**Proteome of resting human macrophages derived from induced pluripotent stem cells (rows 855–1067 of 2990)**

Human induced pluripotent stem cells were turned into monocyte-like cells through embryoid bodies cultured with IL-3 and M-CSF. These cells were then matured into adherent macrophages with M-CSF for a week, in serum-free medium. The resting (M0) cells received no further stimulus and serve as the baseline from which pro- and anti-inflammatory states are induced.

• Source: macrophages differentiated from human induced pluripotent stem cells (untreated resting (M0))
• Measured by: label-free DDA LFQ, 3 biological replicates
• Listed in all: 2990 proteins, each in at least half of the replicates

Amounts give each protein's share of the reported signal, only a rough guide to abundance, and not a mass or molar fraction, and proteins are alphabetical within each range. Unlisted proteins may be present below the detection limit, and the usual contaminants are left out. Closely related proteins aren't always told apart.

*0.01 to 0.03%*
• ABCE1, ATP-binding cassette sub-family E member 1 [P61221]
• ABHD10, Palmitoyl-protein thioesterase ABHD10, mitochondrial [Q9NUJ1]
• ABHD12, Lysophosphatidylserine lipase ABHD12 [Q8N2K0]
• ABI3, ABI gene family member 3 [Q9P2A4]
• ABR, Active breakpoint cluster region-related protein [Q12979]
• ACAD9, Complex I assembly factor ACAD9, mitochondrial [Q9H845]
• ACOT9, Acyl-coenzyme A thioesterase 9, mitochondrial [Q9Y305]
• ACP1, Low molecular weight phosphotyrosine protein phosphatase [P24666]
• ADAM10, Disintegrin and metalloproteinase domain-containing protein 10 [O14672]
• ADPGK, ADP-dependent glucokinase [Q9BRR6]
• AFM, Afamin [P43652]
• AKR7A2, Aflatoxin B1 aldehyde reductase member 2 [O43488]
• ALDH4A1, Delta-1-pyrroline-5-carboxylate dehydrogenase, mitochondrial [P30038]
• ALYREF, THO complex subunit 4 [Q86V81]
• ANP32B, Acidic leucine-rich nuclear phosphoprotein 32 family member B [Q92688]
• ANXA7, Annexin A7 [P20073]
• AP1G1, AP-1 complex subunit gamma-1 [O43747]
• AP2A1, AP-2 complex subunit alpha-1 [O95782]
• AP3M1, AP-3 complex subunit mu-1 [Q9Y2T2]
• APEH, Acylamino-acid-releasing enzyme [P13798]
• ARF6, ADP-ribosylation factor 6 [P62330]
• ARHGAP1, Rho GTPase-activating protein 1 [Q07960]
• ARRB1, Beta-arrestin-1 [P49407]
• ARSA, Arylsulfatase A [P15289]
• ARSB, Arylsulfatase B [P15848]
• ATAD3A/ATAD3B, ATPase family AAA domain-containing protein 3A [Q9NVI7]
• ATP1B1, Sodium/potassium-transporting ATPase subunit beta-1 [P05026]
• ATP5MF, ATP synthase F(0) complex subunit f, mitochondrial [P56134]
• ATP6V1D, V-type proton ATPase subunit D [Q9Y5K8]
• BCAT1, Branched-chain-amino-acid aminotransferase, cytosolic [P54687]
• BLVRA, Biliverdin reductase A [P53004]
• BZW1, eIF5-mimic protein 2 [Q7L1Q6]
• CA2, Carbonic anhydrase 2 [P00918]
• CACYBP, Calcyclin-binding protein [Q9HB71]
• CAD, Multifunctional protein CAD [P27708]
• CAST, Calpastatin [P20810]
• CBX3, Chromobox protein homolog 3 [Q13185]
• CCDC88A, Girdin [Q3V6T2]
• CD44, CD44 antigen [P16070]
• CDK5, Cyclin-dependent kinase 5 [Q00535]
• CMPK1, UMP-CMP kinase [P30085]
• COMT, Catechol O-methyltransferase [P21964]
• CPNE3, Copine-3 [O75131]
• CTBS, Di-N-acetylchitobiase [Q01459]
• DCXR, L-xylulose reductase [Q7Z4W1]
• DDT/DDTL, D-dopachrome decarboxylase [P30046]
• DDX19B/DDX19A, ATP-dependent RNA helicase DDX19B [Q9UMR2]
• DDX6, Probable ATP-dependent RNA helicase DDX6 [P26196]
• DENND4C, DENN domain-containing protein 4C [Q5VZ89]
• DHCR7, 7-dehydrocholesterol reductase [Q9UBM7]
• DHRS9, Dehydrogenase/reductase SDR family member 9 [Q9BPW9]
• DKC1, H/ACA ribonucleoprotein complex subunit DKC1 [O60832]
• DNAJB11, DnaJ homolog subfamily B member 11 [Q9UBS4]
• DNAJC3, DnaJ homolog subfamily C member 3 [Q13217]
• DNPH1, 5-hydroxymethyl-dUMP N-hydrolase [O43598]
• DOCK8, Dedicator of cytokinesis protein 8 [Q8NF50]
• DOP1B, Protein DOP1B [Q9Y3R5]
• DUSP3, Dual specificity protein phosphatase 3 [P51452]
• DYNC1I2, Cytoplasmic dynein 1 intermediate chain 2 [Q13409]
• EIF3H, Eukaryotic translation initiation factor 3 subunit H [O15372]
• EIF3I, Eukaryotic translation initiation factor 3 subunit I [Q13347]
• EIF3J, Eukaryotic translation initiation factor 3 subunit J [O75822]
• EIF4B, Eukaryotic translation initiation factor 4B [P23588]
• EIF4G2, Eukaryotic translation initiation factor 4 gamma 2 [P78344]
• EIF4H, Eukaryotic translation initiation factor 4H [Q15056]
• EIF5, Eukaryotic translation initiation factor 5 [P55010]
• EIF6, Eukaryotic translation initiation factor 6 [P56537]
• ELMO2, Engulfment and cell motility protein 2 [Q96JJ3]
• EMC1, ER membrane protein complex subunit 1 [Q8N766]
• ERGIC1, Endoplasmic reticulum-Golgi intermediate compartment protein 1 [Q969X5]
• ERMP1, Endoplasmic reticulum metallopeptidase 1 [Q7Z2K6]
• ESYT2, Extended synaptotagmin-2 [A0FGR8]
• FAH, Fumarylacetoacetase [P16930]
• FAU, Ubiquitin-like FUBI-ribosomal protein eS30 fusion protein [P62861]
• FKBP2, Peptidyl-prolyl cis-trans isomerase FKBP2 [P26885]
• FKBP4, Peptidyl-prolyl cis-trans isomerase FKBP4 [Q02790]
• FUCA2, Plasma alpha-L-fucosidase [Q9BTY2]
• GALE, UDP-glucose 4-epimerase [Q14376]
• GALK1, Galactokinase [P51570]
• GALNS, N-acetylgalactosamine-6-sulfatase [P34059]
• GART, Trifunctional purine biosynthetic protein adenosine-3 [P22102]
• GBE1, 1,4-alpha-glucan-branching enzyme [Q04446]
• GGH, Gamma-glutamyl hydrolase [Q92820]
• GLIPR2, Golgi-associated plant pathogenesis-related protein 1 [Q9H4G4]
• GLO1, Lactoylglutathione lyase [Q04760]
• GLRX3, Glutaredoxin-3 [O76003]
• GLS, Glutaminase kidney isoform, mitochondrial [O94925]
• GMFB, Glia maturation factor beta [P60983]
• GNAS, Guanine nucleotide-binding protein G(s) subunit alpha isoforms short [P63092]
• GOT1, Aspartate aminotransferase, cytoplasmic [P17174]
• GPD1, Glycerol-3-phosphate dehydrogenase [NAD(+)], cytoplasmic [P21695]
• GSDME, Gasdermin-E [O60443]
• GSPT1, Eukaryotic peptide chain release factor GTP-binding subunit ERF3A [P15170]
• H1-10, Histone H1.10 [Q92522]
• HACD3, Very-long-chain (3R)-3-hydroxyacyl-CoA dehydratase 3 [Q9P035]
• HIBADH, 3-hydroxyisobutyrate dehydrogenase, mitochondrial [P31937]
• HMGA2, High mobility group protein HMGI-C [P52926]
• HMGB2, High mobility group protein B2 [P26583]
• HMGCL, Hydroxymethylglutaryl-CoA lyase, mitochondrial [P35914]
• HPRT1, Hypoxanthine-guanine phosphoribosyltransferase [P00492]
• HUWE1, E3 ubiquitin-protein ligase HUWE1 [Q7Z6Z7]
• ICAM1, Intercellular adhesion molecule 1 [P05362]
• IDH3A, Isocitrate dehydrogenase [NAD] subunit alpha, mitochondrial [P50213]
• IFI16, Gamma-interferon-inducible protein 16 [Q16666]
• IGF2BP1, Insulin-like growth factor 2 mRNA-binding protein 1 [Q9NZI8]
• IGF2BP2, Insulin-like growth factor 2 mRNA-binding protein 2 [Q9Y6M1]
• ITGB5, Integrin beta-5 [P18084]
• ITPA, Inosine triphosphate pyrophosphatase [Q9BY32]
• KHDRBS1, KH domain-containing, RNA-binding, signal transduction-associated protein 1 [Q07666]
• KLC1, Kinesin light chain 1 [Q07866]
• KYNU, Kynureninase [Q16719]
• LARS1, Leucine--tRNA ligase, cytoplasmic [Q9P2J5]
• LBR, Delta(14)-sterol reductase LBR [Q14739]
• LGALS3BP, Galectin-3-binding protein [Q08380]
• LRRC47, Leucine-rich repeat-containing protein 47 [Q8N1G4]
• LRRFIP1, Leucine-rich repeat flightless-interacting protein 1 [Q32MZ4]
• LYN, Tyrosine-protein kinase Lyn [P07948]
• MACF1, Microtubule actin crosslinking factor 1 [H3BPE1]
• MAT2B, Methionine adenosyltransferase 2 subunit beta [Q9NZL9]
• MLEC, Malectin [Q14165]
• MPP1, 55 kDa erythrocyte membrane protein [Q00013]
• NDUFS2, NADH dehydrogenase [ubiquinone] iron-sulfur protein 2, mitochondrial [O75306]
• NMT1, Glycylpeptide N-tetradecanoyltransferase 1 [P30419]
• NOP56, Nucleolar protein 56 [O00567]
• NOP58, Nucleolar protein 58 [Q9Y2X3]
• NPC1, NPC intracellular cholesterol transporter 1 [O15118]
• NPL, N-acetylneuraminate lyase [Q9BXD5]
• NRP1, Neuropilin-1 [O14786]
• NUCB1, Nucleobindin-1 [Q02818]
• NUMA1, Nuclear mitotic apparatus protein 1 [Q14980]
• NUTF2, Nuclear transport factor 2 [P61970]
• OPA1, Dynamin-like GTPase OPA1, mitochondrial [O60313]
• PBDC1, Protein PBDC1 [Q9BVG4]
• PCBP2, Poly(rC)-binding protein 2 [Q15366]
• PECAM1, Platelet endothelial cell adhesion molecule [P16284]
• PHGDH, D-3-phosphoglycerate dehydrogenase [O43175]
• PICALM, Phosphatidylinositol-binding clathrin assembly protein [Q13492]
• PLCG2, 1-phosphatidylinositol 4,5-bisphosphate phosphodiesterase gamma-2 [P16885]
• PLOD3, Multifunctional procollagen lysine hydroxylase and glycosyltransferase LH3 [O60568]
• PLPBP, Pyridoxal phosphate homeostasis protein [O94903]
• PPIF, Peptidyl-prolyl cis-trans isomerase F, mitochondrial [P30405]
• PPP1R12A, Protein phosphatase 1 regulatory subunit 12A [O14974]
• PPP2CA/PPP2CB, Serine/threonine-protein phosphatase 2A catalytic subunit alpha isoform [P67775]
• PPT1, Palmitoyl-protein thioesterase 1 [P50897]
• PRPF19, Pre-mRNA-processing factor 19 [Q9UMS4]
• PSMB3, Proteasome subunit beta type-3 [P49720]
• PSMB4, Proteasome subunit beta type-4 [P28070]
• PSMB8, Proteasome subunit beta type-8 [P28062]
• PSMD14, 26S proteasome non-ATPase regulatory subunit 14 [O00487]
• PSMD4, 26S proteasome non-ATPase regulatory subunit 4 [P55036]
• PSME1, Proteasome activator complex subunit 1 [Q06323]
• PTPRE, Receptor-type tyrosine-protein phosphatase epsilon [P23469]
• RAB11FIP1, Rab11 family-interacting protein 1 [Q6WKZ4]
• RAB1B, Ras-related protein Rab-1B [Q9H0U4]
• RAB32, Ras-related protein Rab-32 [Q13637]
• RAB3GAP2, Rab3 GTPase-activating protein non-catalytic subunit [Q9H2M9]
• RALA, Ras-related protein Ral-A [P11233]
• RAP1GDS1, Rap1 GTPase-GDP dissociation stimulator 1 [P52306]
• RCN1, Reticulocalbin-1 [Q15293]
• RDX, Radixin [P35241]
• RENBP, N-acylglucosamine 2-epimerase [P51606]
• RHEB, GTP-binding protein Rheb [Q15382]
• RNF13, E3 ubiquitin-protein ligase RNF13 [O43567]
• RP2, Protein XRP2 [O75695]
• RPL14, Large ribosomal subunit protein eL14 [P50914]
• RPL37A, Large ribosomal subunit protein eL43 [P61513]
• RPS21, Small ribosomal subunit protein eS21 [P63220]
• RPS24, Small ribosomal subunit protein eS24 [P62847]
• RPS27L, Ribosomal protein eS27-like [Q71UM5]
• RPS28, Small ribosomal subunit protein eS28 [P62857]
• RUVBL2, RuvB-like 2 [Q9Y230]
• SAMM50, Sorting and assembly machinery component 50 homolog [Q9Y512]
• SARNP, SAP domain-containing ribonucleoprotein [P82979]
• SCCPDH, Saccharopine dehydrogenase-like oxidoreductase [Q8NBX0]
• SDHB, Succinate dehydrogenase [ubiquinone] iron-sulfur subunit, mitochondrial [P21912]
• SF3B2, Splicing factor 3B subunit 2 [Q13435]
• SH3GLB1, Endophilin-B1 [Q9Y371]
• SHTN1, Shootin-1 [A0MZ66]
• SIRPA, Tyrosine-protein phosphatase non-receptor type substrate 1 [P78324]
• SLC15A3, Solute carrier family 15 member 3 [Q8IY34]
• SLC17A5, Sialin [Q9NRA2]
• SLC37A2, Glucose-6-phosphate exchanger SLC37A2 [Q8TED4]
• SNCA, Alpha-synuclein [P37840]
• SNRPD1, Small nuclear ribonucleoprotein Sm D1 [P62314]
• SNRPD2, Small nuclear ribonucleoprotein Sm D2 [P62316]
• SNRPD3, Small nuclear ribonucleoprotein Sm D3 [P62318]
• SNTB1, Beta-1-syntrophin [Q13884]
• SPCS2, Signal peptidase complex subunit 2 [Q15005]
• SRSF3, Serine/arginine-rich splicing factor 3 [P84103]
• SRSF4, Serine/arginine-rich splicing factor 4 [Q08170]
• STMN1, Stathmin [P16949]
• STX4, Syntaxin-4 [Q12846]
• SUMO2, Small ubiquitin-related modifier 2 [P61956]
• SWAP70, Switch-associated protein 70 [Q9UH65]
• SYK, Tyrosine-protein kinase SYK [P43405]
• TBL2, Transducin beta-like protein 2 [Q9Y4P3]
• TGFBI, Transforming growth factor-beta-induced protein ig-h3 [Q15582]
• THRAP3, Thyroid hormone receptor-associated protein 3 [Q9Y2W1]
• TMEM43, Transmembrane protein 43 [Q9BTV4]
• TNPO1, Transportin-1 [Q92973]
• TOLLIP, Toll-interacting protein [Q9H0E2]
• TOMM70, Mitochondrial import receptor subunit TOM70 [O94826]
• TPD52L2, Tumor protein D54 [O43399]
• TPP2, Tripeptidyl-peptidase 2 [P29144]
• TPR, Nucleoprotein TPR [P12270]
• TRIM25, E3 ubiquitin/ISG15 ligase TRIM25 [Q14258]
• U2AF2, Splicing factor U2AF 65 kDa subunit [P26368]
• UBE2V1, Ubiquitin-conjugating enzyme E2 variant 1 [Q13404]
• UFL1, E3 UFM1-protein ligase 1 [O94874]
• UPP1, Uridine phosphorylase 1 [Q16831]
• VPS4B, Vacuolar protein sorting-associated protein 4B [O75351]
• WASF2, Actin-binding protein WASF2 [Q9Y6W5]
• WASHC2A, WASH complex subunit 2A [Q641Q2]